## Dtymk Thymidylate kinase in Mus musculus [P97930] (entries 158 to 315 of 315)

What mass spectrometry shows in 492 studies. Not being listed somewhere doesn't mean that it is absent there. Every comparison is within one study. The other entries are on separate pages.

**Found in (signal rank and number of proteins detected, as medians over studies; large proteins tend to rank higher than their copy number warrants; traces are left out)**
- aorta | no. 2100 of 4000 (2 studies, 1800 to 2400)
- neural retina | no. 2700 of 6200 (2 studies, 2300 to 3000)
- striatum | no. 2600 of 5700 (5 studies, 1400 to 3600)
- bEnd.3 cells | no. 2500 of 5300 (2 studies)
- brown adipose tissue | no. 2500 of 5300 (6 studies, 1400 to 3300)
- IMG microglial cells | no. 3000 of 7700 (2 studies)
- colon | no. 3200 of 8800 (3 studies, 960 to 3300)
- MEF cells | no. 2400 of 5100 (1 study)
- back skin | no. 2100 of 3600 (1 study)
- brain | no. 2600 of 6000 (27 studies, middle half 2400 to 3200)
- lung fibroblasts | no. 2900 of 7100 (1 study)
- naive CD4+ T cells | no. 2200 of 3800 (1 study)
- stomach | no. 3100 of 7700 (3 studies, 2400 to 3200)
- spleen B cells | no. 2700 of 5900 (2 studies, 2500 to 2900)
- brain endothelial cells | no. 3000 of 7200 (1 study)
- colon epithelial cells | no. 2900 of 6800 (3 studies, 1600 to 3100)
- gonadal adipose tissue | no. 2900 of 6400 (1 study)
- muscle stem cells | no. 2700 of 5900 (2 studies)
- synovial fluid cells | no. 2000 of 3100 (1 study)
- γδT17 cells | no. 2800 of 6100 (1 study)
- gonadal white adipocytes | no. 3100 of 7600 (1 study)
- hippocampus | no. 2600 of 5200 (23 studies, middle half 2200 to 3100)
- RAW264.7 cells (Mus musculus with Streptococcus suis) | no. 1900 of 2800 (1 study)
- astrocytes | no. 3000 of 6800 (2 studies, 1500 to 4500)
- J774A.1 cells | no. 2800 of 5900 (1 study)
- forepaw | no. 2200 of 3500 (1 study)
- intestinal crypts | no. 2400 of 4100 (1 study)
- hippocampal neurons | no. 3200 of 7300 (2 studies, 2700 to 3800)
- small intestine epithelium | no. 2500 of 4200 (2 studies, 2100 to 2900)
- large intestine | no. 3200 of 7300 (1 study)
- subcutaneous white adipose tissue | no. 3000 of 6100 (3 studies, 2600 to 3300)
- cortical neurons | no. 3100 of 6500 (4 studies, 3000 to 4100)
- sciatic nerve | no. 3300 of 7100 (2 studies, 2600 to 3900)
- cerebellum | no. 3100 of 6500 (4 studies, 2500 to 3700)
- distal colon | no. 3000 of 6000 (1 study)
- liver | no. 2900 of 5400 (53 studies, middle half 2200 to 3100)
- paw skin | no. 3300 of 6900 (2 studies, 2600 to 3900)
- bone marrow-derived macrophages | no. 3200 of 6400 (4 studies, 2100 to 4500)
- glomeruli | no. 3900 of 9700 (1 study)
- naive CD8+ T cells | no. 2700 of 4700 (2 studies, 2300 to 3200)
- pancreatic cancer cells | no. 3400 of 7100 (1 study)
- primary neurons | no. 3900 of 9200 (1 study)
- fetal liver HSPCs | no. 2500 of 3800 (1 study)
- thoracic aorta | no. 3600 of 7900 (1 study)
- calvarial osteoblasts | no. 2800 of 4800 (1 study)
- spinal cord macrophages | no. 3700 of 8400 (1 study)
- proximal colon | no. 3200 of 5900 (1 study)
- peritoneal macrophages | no. 3400 of 6800 (1 study)
- E0771 cells | no. 3200 of 6000 (1 study)
- inhibitory forebrain neurons | no. 2600 of 3800 (1 study)
- alveolar macrophages | no. 2600 of 4000 (1 study)
- Pfa1 cells | no. 2700 of 4100 (1 study)
- cortical cultures | no. 2700 of 4200 (1 study)
- lung | no. 3400 of 6500 (12 studies, middle half 3100 to 4100)
- retina | no. 3300 of 6100 (5 studies, 2000 to 4400)
- Neuro-2a cells | no. 3700 of 7200 (2 studies)
- ileum | no. 3400 of 6100 (1 study)
- circle of Willis | no. 2800 of 4000 (1 study)
- blood myeloid cells | no. 3500 of 6000 (1 study)
- BV-2 cells | no. 3500 of 6200 (3 studies, 2400 to 3700)
- macrophages | no. 3300 of 5500 (2 studies, 3200 to 3400)
- pancreatic islets | no. 4200 of 8400 (3 studies, 3100 to 5300)
- microglia | no. 3800 of 6700 (6 studies, 3000 to 4700)
- intestine | no. 4100 of 7600 (3 studies, 2300 to 4200)
- cardiac outflow tract | no. 3800 of 6200 (1 study)
- cortical neurons (Mus musculus with West Nile virus) | no. 3400 of 4800 (1 study)
- mast cells | no. 3900 of 6600 (1 study)
- diaphragm | no. 4000 of 6100 (1 study)
- podocytes | no. 4400 of 7400 (1 study)
- kidney glomerulus | no. 4900 of 8800 (1 study)
- cultured microglia | no. 4800 of 7000 (1 study)

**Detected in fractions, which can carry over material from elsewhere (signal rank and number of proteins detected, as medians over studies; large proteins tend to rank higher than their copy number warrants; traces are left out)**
- brain and spinal cord, myelin | no. 390 of 4400 (1 study)
- mesothelial cells, cytosol | no. 540 of 4200 (1 study)
- bone marrow neutrophils, neutrophil extracellular traps (Mus musculus with SFTS virus) | no. 570 of 4200 (1 study)
- stem cells, chromatin | no. 590 of 4300 (1 study)
- brown adipocytes, mitochondria | no. 570 of 3200 (1 study)
- bone marrow neutrophils, neutrophil extracellular traps | no. 700 of 4600 (1 study)
- embryonic stem cells, chromatin | no. 800 of 6100 (2 studies, 610 to 990)
- mesothelial cells, membranes | no. 800 of 6000 (1 study)
- heart, mitochondria | no. 640 of 3000 (1 study)
- bone marrow, cytoplasm | no. 1100 of 7300 (1 study)
- embryonic stem cells, nucleus | no. 920 of 4200 (1 study)
- embryonic stem cells, cytosol | no. 820 of 3300 (1 study)
- brown adipose tissue, mitochondria | no. 970 of 4300 (1 study)
- bone marrow, membranes | no. 1600 of 8500 (1 study)
- early differentiated embryonic stem cells, chromatin | no. 1200 of 4200 (1 study)
- small intestinal epithelial cells, membranes | no. 1600 of 6400 (1 study)
- cerebral cortex, synaptoneurosomes | no. 1900 of 8600 (1 study)
- kidney, nuclear extract | no. 2000 of 7200 (1 study)

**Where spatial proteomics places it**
- mitochondrion | cortical neurons

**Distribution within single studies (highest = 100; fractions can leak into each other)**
- thymus 100, kidney 96, lung 28, spleen 24
- BV-2 cells 100, microglia 41, cultured microglia 19
- bone marrow 100, spleen 67, brain 48, heart 37, down to small intestine 19
- dorsal spinal cord 100, paw skin 76, sciatic nerve 47, dorsal root ganglion 33
- fractions of neural stem cells: cytosol 100, whole 57, nucleus 11
- fractions of 4T1 cells: blebbisomes 100, motile vesicles 46, large extracellular vesicles 19, small extracellular vesicles 12, down to 2800 g pellet 10

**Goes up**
- anti-IgM (40 h) vs naive, in B cells purified from lymph nodes of adult C57BL/6 mice: 2.9-fold (n=3)
- anti-IgM + anti-CD40 (40 h) vs naive, in B cells purified from lymph nodes of adult C57BL/6 mice: 2.9-fold (n=3)
- anti-IgM + anti-CD40 + IL-4 (40 h) vs naive, in B cells purified from lymph nodes of adult C57BL/6 mice: 2.1-fold (n=3)
- anti-IgM + IL-4 (40 h) vs naive, in B cells purified from lymph nodes of adult C57BL/6 mice: 1.6-fold (n=3)
- blastocyst vs full-grown oocyte, in blastocysts from C57BL/6J female x PWK/PhJ male mice, cultured in vitro from 8-cell embryos vs full-grown oocytes of C57BL/6J female mice: 2-fold (n=2)
- CD3/CD28 stimulation for 48 h vs not stimulated, Foxk1 knockout, in CD8+ T cells from wild-type mice: 2.1-fold (n=4)
- Pam3CSK4 (100 ng/mL, 6 h) vs untreated, in immortalized bone-marrow-derived macrophages from mice: 2.1-fold (n=3)
- transfected Kdo2-lipid A (1 ng/mL, 24 h) vs untreated, in immortalized bone-marrow-derived macrophages from mice: 4.1-fold (n=3)
- Pam3CSK4 priming then transfected Kdo2-lipid A vs untreated, in immortalized bone-marrow-derived macrophages from mice: 2.4-fold (n=3)
- Pam3CSK4 priming then transfected lipid IVa vs untreated, in immortalized bone-marrow-derived macrophages from mice: 2.4-fold (n=3)
- CCl4 vs olive oil control, in liver of male C57BL/6 mice: 1.4-fold (n=3)
- hepatocyte-specific Atg7 knockout vs control, in cytoplasmic fraction of livers from 3-month-old C57BL/6 mice: 1.8-fold
- hepatocyte Atg7 knockout with p62 S351A vs control, in cytoplasmic fraction of livers from 3-month-old C57BL/6 mice: 1.6-fold
- hepatocyte Atg7 knockout with p62 T352A vs control, in cytoplasmic fraction of livers from 3-month-old C57BL/6 mice: 1.9-fold
- partial hepatectomy vs control, in liver of mice: 2-fold (n=7)
- 32 °C vs 37 °C, both in 350 mOsm/l medium, in quiescent primary lung fibroblasts from mice, grown to confluence in culture: 1.4-fold (n=2)
- low arginine vs normal arginine medium, both with GCN2iB, in mouse MBEC4 brain microvascular endothelial cells: 1.8-fold (n=3)
- 24 h activation with anti-CD3/CD28 vs resting, young mice, in naive CD4+ T cells purified from spleens of mice: 2.3-fold (n=3)

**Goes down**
- mTOR inhibitor (5 days) vs normal E4.5, in single pre-implantation mouse embryos: 1.5-fold (n=4)
- CD3/CD28 activation for 24 h vs non-stimulated, empty vector, in primary CD4+ T cells from mice transduced with an empty vector: 1.5-fold (n=4)
- CD3/CD28 activation for 48 h vs non-stimulated, empty vector, in primary CD4+ T cells from mice transduced with an empty vector: 1.7-fold (n=4)
- wild-type C. rodentium-attached cells (6 dpi) vs uninfected, in EpCAM+ colonic epithelial cells sorted from distal colon of C57BL/6 mice: 1.5-fold (n=3)
- ZNG1 mutant vs wild type, both with Beng50, in cultured mouse cells with mutant ZNG1 vs cultured mouse cells with wild-type ZNG1: 2.3-fold (n=4)
- 72 h of epiblast-like cell induction vs untreated, in mouse embryonic stem cells (E14TG2a) differentiated towards epiblast-like cells: 1.6-fold (n=4)
- 96 h vs 0 h, in mouse embryonic stem cell-derived gastruloids: 1.6-fold (n=3)
- 120 h vs 0 h, in mouse embryonic stem cell-derived gastruloids: 1.7-fold (n=3)
- GLP-1RA/tesaglitazar conjugate vs vehicle, in hypothalamus of male diet-induced obese C57BL/6J mice: 2.2-fold (n=5)
- differentiated enterocyte-like state (Wnt inhibition with IWP-2) vs crypt-like state (Wnt stimulation with CHIR99021), in mini-gut organoids grown from mouse Lgr5+ intestinal stem cells in Matrigel: 1.5-fold (n=3)
- differentiated (Wnt inhibition, IWP-2) vs crypt-like (Wnt stimulation, CHIR99021), in mini-gut organoids grown in Matrigel from mouse Lgr5+ intestinal stem cells: 1.5-fold (n=3)
- 4 weeks vs 1 week of age, in liver of C57BL/6J mice: 1.6-fold (n=10)
- hepatocyte Tsc1 knockout vs wild type, in livers of adult female mice after 24 h fasting: 1.4-fold (n=4)
- old (24 months) vs young (3 months), in whole lung of C57BL/6 mice: quantified only in young (n=4)
- 450 mOsm/l medium vs 350 mOsm/l control, both at 37 °C, in quiescent primary lung fibroblasts from mice, grown to confluence in culture: 1.5-fold (n=2)
- Neisseria OMVs (50 µg/mL, 24 h) vs PBS, in mouse macrophages in culture: 1.6-fold (n=3)
- IL-4 vs untreated, in cultured primary mouse mast cells: 1.6-fold (n=4)
- IgE and IL-4 vs untreated, in cultured primary mouse mast cells: 1.7-fold (n=4)
- Ndufs4 knockout vs non-targeting control, in allograft tumors of mouse melanoma cells grown in C57BL/6 mice: 1.4-fold (n=4)
- tirapazamine-resistant subline (kept in 5 µM tirapazamine) vs parental line, in mouse MH22a hepatoma cells: 1.3-fold (n=3)
- 4F mini-oocytes (day 21) vs in vivo fully grown oocytes, in oocyte-like cells (mini-oocytes) induced in culture from mouse embryonic stem cells vs fully grown oocytes collected from ovaries of mice: 2.1-fold (n=3)
- 8F mini-oocytes (day 21) vs in vivo fully grown oocytes, in oocyte-like cells (mini-oocytes) induced in culture from mouse embryonic stem cells vs fully grown oocytes collected from ovaries of mice: 2.7-fold (n=3)
- E15.5 vs E14, in neocortex lysate of CD-1 mice: 2.1-fold (n=3)
- P0 vs E17, in neocortex lysate of CD-1 mice: 1.8-fold (n=3)
- Ptbp1 knockout vs wild type, in FACS-sorted preCFU-E progenitors (Lin- Sca-1- c-kit+ CD41- FcgRII/III- CD150+ CD105+) from mouse bone marrow: 2-fold (n=3)
- 4 weeks vs 1 week of age, in spleen of C57BL/6J mice: 2.1-fold (n=10)
- 8 weeks vs 4 weeks of age, in spleen of C57BL/6J mice: 1.6-fold (n=10)
- human aromatase overexpression (AROM+) vs wild type, in testis of 11-month-old male mice: 1.8-fold (n=3)
- high-fat diet vs control diet, in visceral white adipose tissue of adult male C57BL/6 mice: 1.5-fold (n=6)

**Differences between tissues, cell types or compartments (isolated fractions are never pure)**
- MoVes vs small EVs, in extracellular vesicles from mouse 4T1 breast cancer cells: 4-fold higher (n=3)
- MoVes vs large EVs, in extracellular vesicles from mouse 4T1 breast cancer cells: 2-fold higher (n=3)
- dorsal spinal cord vs dorsal root ganglia, in Mus musculus: 3.1-fold higher (n=6)
- BFP-positive vs reporter-negative cells, in FACS-sorted cells from mouse embryonic stem cell-derived gastruloids: 1.8-fold higher (n=3)
- kidney vs liver, ZT4, in Mus musculus nuclear extract: 1.8-fold higher (n=3)
- kidney vs liver, ZT7, in Mus musculus nuclear extract: 2-fold higher (n=3)
- kidney vs liver, ZT10, in Mus musculus nuclear extract: 1.7-fold higher (n=3)
- liver vs brain, in Mus musculus: 1.6-fold lower (n=2)
- lung vs kidney, in Mus musculus: 4-fold lower (n=3)
- lung vs liver, ZT10, in Mus musculus nuclear extract: 2.4-fold lower (n=3)
- nucleus vs whole cell input, in mouse neural stem cells: 5.3-fold lower (n=4)
- nucleus vs cytosol, in mouse neural stem cells: 9.7-fold lower (n=4)
- right atrium vs right ventricle, in heart tissue of mice: 1.8-fold lower (n=3)
- exosomes vs parental cell lysate, in Mus musculus T-cell blasts: 19-fold lower (n=3)
- thymus vs spleen, in Mus musculus: 3.7-fold higher (n=3)